Title: Mus musculus Gid8 Glucose-induced degradation protein 8 homolog

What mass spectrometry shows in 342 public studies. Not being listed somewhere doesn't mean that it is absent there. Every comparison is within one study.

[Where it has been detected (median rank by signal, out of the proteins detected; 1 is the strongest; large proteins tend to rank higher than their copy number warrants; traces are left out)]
gonadal adipose tissue; #1100 of 6400 (1 study)
BV-2 cells; #1400 of 7100 (2 studies, 1000 to 1800)
E0771 cells; #1300 of 6000 (1 study)
large intestine; #1500 of 7300 (1 study)
hippocampal neurons; #1700 of 8000 (1 study)
bone marrow; #1600 of 6200 (3 studies, 1600 to 2800)
peritoneal macrophages; #1700 of 6800 (1 study)
oocytes and preimplantation embryos; #1100 of 2600 (1 study)
round spermatids; #1700 of 6100 (2 studies, 1500 to 1900)
iKras PDAC cells; #1600 of 5100 (1 study)
renal proximal tubule cells; #1100 of 2000 (1 study)
lung fibroblasts; #2000 of 7100 (1 study)
intestine; #2100 of 7800 (2 studies, 2000 to 2200)
AML cells; #1800 of 5600 (1 study)
femur; #2000 of 6200 (1 study)
Hoxb8-derived neutrophils; #1600 of 3900 (1 study)
spleen; #2400 of 8100 (7 studies, 1400 to 3900)
hematopoietic progenitor cells; #2200 of 6600 (1 study)
activated T cells; #1300 of 2300 (1 study)
CD4+ T cells; #2200 of 6600 (6 studies, 1400 to 5100)
pelvis; #2200 of 6100 (1 study)
forearm bone; #2200 of 6400 (1 study)
reticulocytes; #1200 of 1900 (1 study)
Hoxb8 progenitor cells; #1900 of 4800 (1 study)
blood progenitor cells; #2600 of 8300 (1 study)
Hepa 1-6 cells; #2200 of 6100 (2 studies, 2000 to 2500)
ovary; #2400 of 6900 (2 studies, 970 to 3800)
CD8+ T cells; #2400 of 6700 (8 studies, middle half 1600 to 3500)
C2C12 myotubes; #1800 of 3800 (3 studies, 1400 to 2000)
neocortex; #2100 of 5100 (1 study)
KPK cells; #1800 of 3700 (1 study)
γδT17 cells; #2300 of 6100 (1 study)
cardiac endothelial cells; #1400 of 2100 (1 study)
retinal progenitor cells; #2000 of 4700 (1 study)
Hoxb8-derived macrophages; #2100 of 5100 (2 studies, 1800 to 2500)
hippocampal CA pyramidal cell layer; #1800 of 3800 (1 study)
diaphragm; #2400 of 6100 (1 study)
mast cells; #2500 of 6600 (1 study)
cortical neurons (Mus musculus with West Nile virus); #2100 of 4800 (1 study)
activated splenocytes; #2200 of 5000 (1 study)
primary neurons; #2900 of 9200 (1 study)
full-grown oocytes; #1800 of 3400 (1 study)
skeletal muscle; #2200 of 5100 (4 studies, 590 to 3500)
oocytes; #1900 of 3600 (3 studies, 1100 to 3300)
mammary tumor cells; #1600 of 2700 (1 study)
bone marrow neutrophils; #1900 of 3700 (2 studies, 1700 to 2100)
activated B cells; #2800 of 7800 (2 studies, 2700 to 2800)
KP-1 cells; #1900 of 3600 (1 study)
CLU177 cells; #2000 of 4100 (1 study)
embryonic stem cells; #2300 of 5200 (19 studies, middle half 2100 to 2800)
kidney medullary cells; #2100 of 4200 (1 study)
spermatogonia; #2500 of 5900 (2 studies, 1800 to 3200)
sciatic nerve; #2000 of 3900 (2 studies, 1600 to 2400)
skin fibroblasts; #2400 of 5400 (1 study)
astrocytes; #2700 of 6800 (2 studies, 2600 to 2700)
fibroblasts; #2600 of 6400 (2 studies, 2400 to 2800)
pericytes; #2300 of 5000 (1 study)
LLC cells; #2500 of 5500 (1 study)
macrophages; #2500 of 5500 (2 studies, 1400 to 3600)
subcutaneous white adipose tissue; #2800 of 7100 (2 studies, 1200 to 4400)
calvarial osteoblasts; #2300 of 4800 (1 study)
bone marrow pro/pre-B cells; #2200 of 4200 (1 study)
pluripotent stem cells; #2800 of 7000 (1 study)
kidney; #2800 of 6700 (8 studies, middle half 2200 to 4200)
MutuDC cells; #2700 of 6400 (1 study)
cortex; #2200 of 4200 (1 study)
liver sinusoidal endothelial cells; #2800 of 6500 (1 study)
brain endothelial cells; #2600 of 5500 (1 study)
Ba/F3 cells; #2400 of 4900 (3 studies, 1900 to 3100)
embryonic fibroblasts; #2800 of 6400 (16 studies, middle half 2300 to 3500)
heart; #2500 of 5200 (8 studies, middle half 2300 to 2800)
morula; #2000 of 3300 (1 study)
mini-oocytes; #2700 of 6000 (1 study)
T cells; #2800 of 6100 (3 studies, 2700 to 3400)
bEnd.3 cells; #2600 of 5300 (2 studies, 2200 to 3000)
gonadal white adipocytes; #3100 of 7600 (1 study)
cortical neurons; #2600 of 5500 (6 studies, 2200 to 3100)
thalamus; #3400 of 8800 (1 study)
calvaria; #2400 of 4600 (1 study)
back skin; #2200 of 3600 (1 study)
Th2 cells; #3100 of 7200 (2 studies, 2100 to 4000)
blastocyst; #2300 of 4200 (1 study)
cerebellum; #2900 of 6600 (3 studies, 2900 to 3700)
thymus; #3200 of 7800 (3 studies, 2200 to 4000)
gastruloids; #2600 of 5000 (1 study)
small cell lung cancer cells; #2800 of 5700 (1 study)
RAW264.7 cells; #2600 of 5100 (2 studies, 2500 to 2800)
MH22a cells; #2900 of 6300 (1 study)
preosteoclasts; #2700 of 5600 (1 study)
cerebral cortex; #3000 of 6700 (8 studies, middle half 2600 to 3700)
cytotoxic T cells; #3000 of 6700 (4 studies, 2500 to 3200)
corpus callosum; #2500 of 4500 (1 study)
colon; #3500 of 8800 (3 studies, 2300 to 5300)
preCFU-E bone marrow progenitors; #2500 of 4400 (1 study)
neural stem cells; #2400 of 4000 (3 studies, 1200 to 2700)
brain; #2900 of 5900 (29 studies, middle half 2200 to 3400)
quadriceps muscle; #2400 of 4000 (1 study)
bone marrow-derived macrophages; #3000 of 6200 (7 studies, 1600 to 3400)
hepatoma cells; #3500 of 8600 (1 study)
spleen T cells; #2200 of 3300 (1 study)
LM3 cells; #2900 of 5800 (1 study)
B16-F10 cells; #3400 of 7400 (1 study)
primary myoblasts; #2800 of 5000 (2 studies, 2400 to 3200)
spinal cord stem cell cultures; #2800 of 4900 (1 study)
bone marrow inflammatory monocytes; #3200 of 6700 (1 study)
mIMCD-3 cells; #2800 of 5100 (2 studies, 2600 to 3000)
immortalized bone marrow-derived macrophages; #2800 of 5100 (3 studies, 2500 to 4300)
lung; #3300 of 6800 (8 studies, middle half 2800 to 3600)
activated CD4+ T cells; #2600 of 4400 (1 study)
prefrontal cortex; #3100 of 6200 (3 studies, 2900 to 3600)
fetal liver HSPCs; #2400 of 3800 (1 study)
embryo head; #3500 of 7400 (1 study)
liver; #3100 of 5800 (38 studies, middle half 2500 to 3500)
embryonic cerebral cortex; #3200 of 6200 (2 studies, 2800 to 3500)
olfactory bulb; #2400 of 3600 (3 studies, 1800 to 3500)
hypothalamus; #3300 of 6700 (4 studies, 2600 to 4700)
AML12 cells; #3100 of 5800 (2 studies, 2300 to 3900)
hippocampus; #3100 of 5700 (18 studies, middle half 2800 to 3600)
NIH-3T3 cells; #3400 of 6800 (2 studies, 2700 to 4200)
microglia; #3500 of 6700 (6 studies, 2200 to 5100)
head; #3300 of 5800 (1 study)
glomeruli; #4200 of 9700 (1 study)
GT1-7 cells; #2800 of 4200 (1 study)
striatum; #3500 of 6500 (5 studies, 2200 to 5300)
neuroblastoma tumor; #3900 of 8200 (2 studies, 2700 to 5200)
pancreatic islets; #3600 of 7000 (2 studies, 3600 to 3700)
spermatocytes; #3600 of 7000 (1 study)
distal colon; #3400 of 6000 (1 study)
lymph node T cells; #3700 of 7000 (1 study)
stomach; #3900 of 7700 (3 studies, 1800 to 4500)
B16 cells; #3300 of 5600 (1 study)
cortical cultures (Mus musculus with Human alphaherpesvirus 1); #2800 of 4100 (1 study)
dentate gyrus; #3100 of 4700 (1 study)
colon epithelial cells; #3700 of 6800 (3 studies, 2300 to 4400)
somites; #3900 of 7500 (1 study)
spinal cord; #3800 of 6900 (1 study)
pancreatic cancer cells; #3800 of 7100 (1 study)
MIN6 cells; #3400 of 5600 (2 studies, 1700 to 5200)
liver-recruited macrophages; #3100 of 4600 (1 study)
retina; #3600 of 6100 (2 studies, 2400 to 4800)
peritoneal exudate cells; #3200 of 4700 (1 study)
proximal colon; #3600 of 5900 (1 study)
BMA3.1A7 cells; #3400 of 5500 (1 study)
right ventricle; #3300 of 4900 (1 study)
anterior presomitic mesoderm; #4100 of 7500 (1 study)
forebrain; #4100 of 7600 (1 study)
left ventricle; #3300 of 4800 (1 study)
colon epithelium (Mus musculus with Citrobacter rodentium); #3800 of 6300 (1 study)
ileum; #3700 of 6100 (1 study)
brown adipose tissue; #3700 of 6000 (2 studies, 3700 to 3800)
posterior presomitic mesoderm; #4100 of 7400 (1 study)
cultured microglia; #4000 of 7000 (1 study)
splenic red pulp macrophages; #3900 of 6400 (1 study)
cardiac outflow tract; #3800 of 6200 (1 study)
embryo; #3600 of 5400 (2 studies, 3400 to 3800)
intestinal organoids; #3600 of 5300 (2 studies, 3100 to 4000)
testis; #4300 of 7800 (4 studies, 3800 to 6200)
spinal cord macrophages; #4500 of 8400 (1 study)
epididymal white adipose tissue; #3900 of 6200 (3 studies, 2700 to 4200)
paw skin; #4200 of 6900 (2 studies, 3800 to 4500)
B cells; #4300 of 7200 (2 studies, 3800 to 4700)
mammary xenograft tumor (Homo sapiens with Mus musculus); #4600 of 8100 (1 study)
kidney tubules; #4000 of 6100 (2 studies, 3600 to 4300)
lung tumor; #3900 of 5500 (1 study)
podocytes; #4600 of 7400 (1 study)
small intestine; #4600 of 6900 (1 study)
ML-1 cells; #4700 of 7000 (1 study)
hepatocytes; #4900 of 7600 (3 studies, 1600 to 5300)
intestinal epithelial cells; #4900 of 7300 (1 study)
dorsal root ganglion; #5400 of 8800 (2 studies, 5400 to 5500)

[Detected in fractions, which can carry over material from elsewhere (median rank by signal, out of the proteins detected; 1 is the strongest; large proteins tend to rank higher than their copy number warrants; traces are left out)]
cortical neurons, membranes; #510 of 1900 (1 study)
neocortex, 80S ribosomes; #560 of 2200 (1 study)
embryonic stem cells, chromatin; #1500 of 7900 (1 study)
cortical neuron soma, soma; #1500 of 5800 (1 study)
bone marrow, cytoplasm; #2200 of 8000 (1 study)

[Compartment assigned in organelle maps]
cytoplasm; liver

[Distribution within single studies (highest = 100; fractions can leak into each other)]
BV-2 cells 100, microglia 25, cultured microglia 16
skeletal muscle 100, heart 56, gonadal adipose tissue 45, subcutaneous white adipose tissue 43, down to spleen 16
fractions of neural stem cells: cytosol 100, whole 55, nucleus 24
fractions of 4T1 cells: small extracellular vesicles 100, 2800 g pellet 89, large extracellular vesicles 41, blebbisomes 25, down to motile vesicles 6

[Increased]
LPS + IL-4 stimulation vs naive, in primary B cells from mouse lymph nodes, activated in culture: 6.1-fold (n=3)
activated vs naive, in primary B cells from mouse lymph nodes: 3.1-fold (n=3)
LPS and IL-4 (24 h) vs naive, in CD19+ B cells sorted from lymph nodes of adult C57BL/6 mice: 1.8-fold (n=3)
anti-CD40 + IL-4 (40 h) vs naive, in B cells purified from lymph nodes of adult C57BL/6 mice: 2.2-fold (n=3)
anti-IgM (40 h) vs naive, in B cells purified from lymph nodes of adult C57BL/6 mice: 3.2-fold (n=3)
anti-IgM + anti-CD40 (40 h) vs naive, in B cells purified from lymph nodes of adult C57BL/6 mice: 3-fold (n=3)
anti-IgM + anti-CD40 + IL-4 (40 h) vs naive, in B cells purified from lymph nodes of adult C57BL/6 mice: 2.7-fold (n=3)
anti-IgM + IL-4 (40 h) vs naive, in B cells purified from lymph nodes of adult C57BL/6 mice: 2.4-fold (n=3)
DSS colitis day 10 vs healthy, in decellularized extracellular matrix of colon from mice: 2.5-fold (n=5)
2iL to serum/LIF for 1 day vs 2iL, in mouse E14Tg2a embryonic stem cells: 1.7-fold (n=3)
hepatocyte Tsc1 knockout with RagA GTP vs wild type, in livers of adult female mice after 24 h fasting: 1.6-fold (n=4)
IL-4 vs untreated, in cultured primary mouse mast cells: 1.5-fold (n=4)
4F mini-oocytes (day 21) vs in vivo fully grown oocytes, in oocyte-like cells (mini-oocytes) induced in culture from mouse embryonic stem cells vs fully grown oocytes collected from ovaries of mice: 1.7-fold (n=3)
postnatal day 5 vs day 2, in oocytes isolated from mouse ovaries: 2.2-fold (n=6)
Maea conditional knockout vs wild type, in sorted blood reticulocytes of mice: 1.7-fold (n=3)
Ube2h conditional knockout vs wild type, in sorted blood reticulocytes of mice: 2.1-fold (n=3)
Ube2h conditional knockout (Vav1-Cre) vs wild type, in sorted blood reticulocytes of mice: 2.3-fold (n=3)
Maea conditional knockout (Vav1-Cre) vs wild type, in sorted blood reticulocytes of mice: 2.7-fold (n=2)
early pachytene vs zygotene spermatocytes, in sorted male germ cells from mouse testis: 1.7-fold (n=3)
Stat3 S727 mutant vs wild type, in in vitro differentiated Th17 T cells from mouse: 3.8-fold (n=4)

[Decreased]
CD3/CD28 stimulation for 48 h vs not stimulated, Foxk1 knockout, in CD8+ T cells from wild-type mice: 1.7-fold (n=4)
LPS (24 h) vs untreated, in Kdm5b knockout cells, in immortalized adult-derived mouse microglial (IMG) cells: 1.5-fold (n=3)
Pam3CSK4 priming then transfected Kdo2-lipid A vs untreated, in immortalized bone-marrow-derived macrophages from mice: 1.8-fold (n=3)
postnatal day 1 vs embryonic day 15.5, wild type, in whole lenses of postnatal day 1 C57BL/6J mice vs whole lenses of embryonic day 15.5 C57BL/6J mice: 1.7-fold (n=3)
postnatal day 15 vs day 10, in oocytes isolated from mouse ovaries: 3.1-fold (n=6)
postnatal day 21 vs day 15, in oocytes isolated from mouse ovaries: 1.8-fold (n=6)
old vs young, in back skin of mice: 1.5-fold (n=4)
4 weeks vs 1 week of age, in spleen of C57BL/6J mice: 1.9-fold (n=10)
fluvastatin pre-treatment vs none, both LPS + IL-4 in normal medium, in splenic B cells from adult C57BL/6J mice: 3.1-fold (n=4)
cholesterol-free vs normal medium, both LPS + IL-4, in splenic B cells from adult C57BL/6J mice: 3.3-fold (n=4)

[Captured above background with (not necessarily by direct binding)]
FLAG-C18ORF25 pull-down vs FLAG-GFP alone, basal state, in anti-FLAG pull-downs from mouse C2C12 myotubes expressing FLAG-C18ORF25 vs anti-FLAG pull-downs from mouse C2C12 myotubes expressing FLAG-GFP: 2.9-fold (n=4)
IRSp53-GFP pull-down vs GFP alone, both untreated, in anti-GFP pull-downs from mouse CAD cells: quantified only in IRSp53 untreated (n=5)
anti-IgLON5 antibody-induced IgLON5 cluster proximity labeling vs control IgG labeling, in primary hippocampal neurons from wild-type neonatal mice cultured to DIV12, biotinylated by antibody-guided proximity labeling: 2.6-fold (n=4)

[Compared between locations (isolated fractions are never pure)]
MoVes vs small EVs, in extracellular vesicles from mouse 4T1 breast cancer cells: 15-fold lower (n=3)
MoVes vs large EVs, in extracellular vesicles from mouse 4T1 breast cancer cells: 7.6-fold lower (n=3)
cerebellum vs frontal cortex, in Mus musculus: 1.6-fold lower (n=8)
kidney vs brain, in Mus musculus: 1.6-fold lower (n=2)
nucleus vs whole cell input, in mouse neural stem cells: 2.3-fold lower (n=4)
nucleus vs cytosol, in mouse neural stem cells: 4.2-fold lower (n=4)